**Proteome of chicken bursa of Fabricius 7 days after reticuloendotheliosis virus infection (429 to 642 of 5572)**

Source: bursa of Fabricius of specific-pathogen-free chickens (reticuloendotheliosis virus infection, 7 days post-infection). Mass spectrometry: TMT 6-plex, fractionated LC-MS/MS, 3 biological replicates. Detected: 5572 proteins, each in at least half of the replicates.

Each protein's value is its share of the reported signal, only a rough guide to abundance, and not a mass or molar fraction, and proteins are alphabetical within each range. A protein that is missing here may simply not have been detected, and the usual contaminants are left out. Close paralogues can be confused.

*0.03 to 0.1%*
Gene	Protein name
A0A1D5PTS7	FERM domain-containing protein
A2ML4	Alpha-2-macroglobulin-like 1 (Fragment)(predicted)
ACADL	Acyl-CoA dehydrogenase long chain(predicted)
ACSS2	Acyl-CoA synthetase short chain family member 2
ACTL6A	Actin like 6A
ADD3	Aldolase_II domain-containing protein
AGFG1	ArfGAP with FG repeats 1
AIMP1	Aminoacyl tRNA synthetase complex interacting multifunctional protein 1
ALYREF	RRM domain-containing protein
ANK3	Ankyrin 3(predicted)
ANXA2	Annexin A2
ANXA5	Annexin A5
AP1B1	AP complex subunit beta
AP1G1	AP-1 complex subunit gamma
AP2M1	AP-2 complex subunit mu
AP3D1	AP-3 complex subunit delta
APOA1	Apolipoprotein A-I
AQR	Aquarius intron-binding spliceosomal factor
ARHGAP17	Rho GTPase activating protein 17
ARID2	AT-rich interaction domain 2
ARIH1	RBR-type E3 ubiquitin transferase
ATP1B3	Sodium/potassium-transporting ATPase subunit beta-3
ATP2B4	Calcium-transporting ATPase
ATXN2L	Ataxin 2
BASP1	Brain acid soluble protein 1 homolog
BRD4	Bromodomain-containing protein 4 (Fragment)(predicted)
BTAF1	B-TFIID TATA-box binding protein associated factor 1
BUB3	WD_REPEATS_REGION domain-containing protein
C3	Complement C3(predicted)
CACYBP	Calcyclin binding protein
CAPN1	Mu-calpain large subunit(predicted)
CAPRIN1	Cytoplasmic activation-proliferation-associated protein 1
CBR3	20-hydroxysteroid dehydrogenase(predicted)
CCT2	T-complex protein 1 subunit beta (Fragment)(predicted)
CCT7	T-complex protein 1 subunit eta
CDC2L1	Protein kinase domain-containing protein
CDC5L	Cell division cycle 5 like
CDV3	Protein CDV3 homolog
CKAP4	Cytoskeleton associated protein 4
CLUH	Clustered mitochondria protein homolog
CNN3	Calponin
COL6A2	Collagen alpha-2(VI) chain
CPD	Carboxypeptidase D
CTCF	Transcriptional repressor CTCF
CTNNA1	Catenin alpha 1
CTNND1	Catenin delta 1
CYB5R1	NADH-cytochrome b5 reductase
CYFIP2	Cytoplasmic FMR1-interacting protein
DDX21	Nucleolar RNA helicase 2-like protein(predicted)
DDX42	ATP-dependent RNA helicase DDX42
DNAJA2	DnaJ heat shock protein family (Hsp40) member A2(predicted)
DNAJC13	DnaJ heat shock protein family (Hsp40) member C13
DPYSL3	Amidohydro-rel domain-containing protein
EDC4	Enhancer of mRNA decapping 4
EIF2A	Eukaryotic translation initiation factor 2A
EIF3D	Eukaryotic translation initiation factor 3 subunit D
EIF3H	Eukaryotic translation initiation factor 3 subunit H
EIF4A3	Eukaryotic initiation factor 4A-III
EIF4G3	Eukaryotic translation initiation factor 4 gamma 3
EIF5A2	Eukaryotic translation initiation factor 5A-2
EPHX1L	Epoxide hydrolase
ERLIN2	ER lipid raft associated 2
ERO1A	ERO1-like protein alpha(predicted)
ESD	S-formylglutathione hydrolase
ETF1	Eukaryotic translation termination factor 1
ETFA	Electron transfer flavoprotein subunit alpha
EXOSC10	HRDC domain-containing protein
F1NH79	Chromodomain-helicase-DNA-binding protein 4 (Fragment)(predicted)
FARSB	B5 domain-containing protein
FBN3	Fibrillin 3
FERMT2	Fermitin family member 2
FGA	Fibrinogen alpha chain
FGB	Fibrinogen beta chain
FH	Fumarate hydratase(predicted)
FKBP15	Peptidylprolyl isomerase
FNBP1	Formin binding protein 1
FUS	RRM domain-containing protein
GAPDH	Glyceraldehyde-3-phosphate dehydrogenase
GAPVD1	GTPase activating protein and VPS9 domains 1(predicted)
GART	Trifunctional purine biosynthetic protein adenosine-3
GATD3AL1	ES1 protein-like protein, mitochondrial (Fragment)(predicted)
GEMIN5	Gem nuclear organelle associated protein 5
GFM1	Elongation factor G, mitochondrial
GLRX3	Glutaredoxin 3(predicted)
GMPR	GMP reductase
GMPS	Guanine monophosphate synthase(predicted)
GTPBP4	Nucleolar GTP-binding protein 1
HADH	Hydroxyacyl-CoA dehydrogenase(predicted)
HCLS1	SH3 domain-containing protein
HELLS	Helicase, lymphoid specific
HIST1H101	Histone H1.01
HMGB3	High mobility group protein B3
HNRNPA1	Heterogeneous nuclear ribonucleoprotein A3 isoform A(predicted)
HNRNPDL	Heterogeneous nuclear ribonucleoprotein D-like
ILF2	Interleukin enhancer binding factor 2
ITGA1	Integrin alpha-1
KRT18	Keratin 18
KRT40	IF rod domain-containing protein
LARP4B	La ribonucleoprotein domain family member 4B
LEMD2	LEM domain containing 2
LNPEP	Leucyl and cystinyl aminopeptidase
LOC107051050	Ubiquitin-like modifier-activating enzyme 1 (Fragment)(predicted)
LRPPRC	Leucine rich pentatricopeptide repeat containing
LSP1P1	Lymphocyte specific protein 1(predicted)
LUC7L2	Putative RNA-binding protein Luc7-like 2(predicted)
LUC7L3	Luc7-like 3(predicted)
LY75	DEC-205 protein(predicted)
LYN	Tyrosine-protein kinase
MCMBP	Mini-chromosome maintenance complex-binding protein
MDN1	Midasin
MOV10	Putative helicase MOV-10
MYCBP2	MYC binding protein 2
MYEF2	Myelin expression factor 2(predicted)
MYO18A	Myosin XVIIIA
MYO1B	Myosin IB
MYO1F	Brush border myosin IB(predicted)
MYO9B	Myosin-IXb (Fragment)(predicted)
NASP	Nuclear autoantigenic sperm protein
NCAPG	Non-SMC condensin I complex subunit G
NCOR2	Nuclear receptor corepressor 2
NFATC3	Nuclear factor of activated T cells 3
NSUN2	RNA cytosine-C(5)-methyltransferase NSUN2
NUDC	Nuclear migration protein nudC
NUP214	Nucleoporin 214
O57535	Nucleoside diphosphate kinase
OPA1	Dynamin-like GTPase OPA1, mitochondrial
P00789	Calpain-1 catalytic subunit
PAFAH1B1	Lissencephaly-1 homolog
PAK2	Non-specific serine/threonine protein kinase
PAPOLB	Poly(A) polymerase
PARP14	
PDLIM7	PDZ and LIM domain protein 7
PEPD	AMP_N domain-containing protein
PGM5	Phosphoglucomutase 5
PITPNB	Putative phosphatidylinositol transfer protein beta(predicted)
PPA1	Pyrophosphatase (inorganic) 1
PRKAR1A	cAMP-dependent protein kinase type I-alpha regulatory subunit
PRPF40A	Pre-mRNA processing factor 40 homolog A
PSAP	Prosaposin
PSMA6	Proteasome subunit alpha type
PSMD14	MPN domain-containing protein
PSPC1	Paraspeckle component 1
PUF60	Poly(U) binding splicing factor 60(predicted)
RACK1	Small ribosomal subunit protein RACK1
RARRES1	Ovocalyxin-32
RBBP4	Histone-binding protein RBBP4
RBM19	RNA binding motif protein 19(predicted)
RBM26	RNA binding motif protein 26
RBM6	G-patch domain-containing protein
RBMXL3	Heterogeneous nuclear ribonucleoprotein A0
RIHB	Midkine
RLTPR	Capping protein regulator and myosin 1 linker 2
RNPEP	Arginyl aminopeptidase
ROCK1	Rho-associated protein kinase
RPL15	Large ribosomal subunit protein eL15
RPL19	Ribosomal protein L19
RPL21	Ribosomal protein L21
RPL26	Large ribosomal subunit protein uL24
RPL30	Large ribosomal subunit protein eL30
RPL34	Ribosomal protein L34(predicted)
RPL9	Ribosomal protein L9(predicted)
RPLP0	Large ribosomal subunit protein uL10
RPS24	40S ribosomal protein S24
RPS6KA3	Non-specific serine/threonine protein kinase
RPS8	40S ribosomal protein S8
RRM1	Ribonucleoside-diphosphate reductase
SAE1	SUMO1 activating enzyme subunit 1
SAFB	Scaffold attachment factor B1-like isoform X1(predicted)
SCCPDH	Sacchrp_dh_NADP domain-containing protein
SEC16A	Protein transport protein sec16
SEC23A	Protein transport protein Sec23A
SEC63	SEC63 homolog, protein translocation regulator
SEPT7	Septin-type G domain-containing protein
SERPINC1	Antithrombin-III
SET	Protein SET(predicted)
SLC25A3	Solute carrier family 25 member 3(predicted)
SMTN	Smoothelin
SNX1	Sorting nexin 1
SRP54	Signal recognition particle 54 kDa protein
SRPRA	SRP54 domain-containing protein
SRSF6	Serine and arginine rich splicing factor 6(predicted)
SSB	Small RNA binding exonuclease protection factor La(predicted)
STAU1	Staufen double-stranded RNA binding protein 1(predicted)
STIP1	Stress induced phosphoprotein 1
STK4	Serine/threonine-protein kinase 4
STT3A	Dolichyl-diphosphooligosaccharide--protein glycosyltransferase subunit STT3A (Fragment)(predicted)
SUPT5H	Transcription elongation factor SPT5
SUPT6H	Transcription elongation factor spt6
SYK	Tyrosine-protein kinase SYK
SYNM	IF rod domain-containing protein
TCP1	T-complex 1(predicted)
TES	Testin
TGFBI	RGD-CAP(predicted)
THOC2	THO complex 2
TPD52L2	TPD52 like 2(predicted)
TPT1	Translationally-controlled tumor protein homolog
TRRAP	Transformation/transcription domain associated protein
TUBB4B	Tubulin beta-3 chain
TUFM	Elongation factor Tu, mitochondrial
TWF2	Twinfilin-2
TXN	Thioredoxin
TXNDC5	Thioredoxin domain containing 5(predicted)
TXNRD1	Thioredoxin reductase 1(predicted)
TXNRD3	Glutaredoxin domain-containing protein
UHRF1	Ubiquitin like with PHD and ring finger domains 1
USP14	Ubiquitin carboxyl-terminal hydrolase
USP5	Ubiquitin carboxyl-terminal hydrolase
VAPA	MSP domain-containing protein
VAT1	Vesicle amine transport 1
VDAC1	Voltage dependent anion channel 1(predicted)
WDHD1	WD repeat and HMG-box DNA binding protein 1
XDH	Xanthine dehydrogenase/oxidase
ZC3H11A	Zinc finger CCCH domain-containing protein 11A
ZNF326	DBIRD complex subunit ZNF326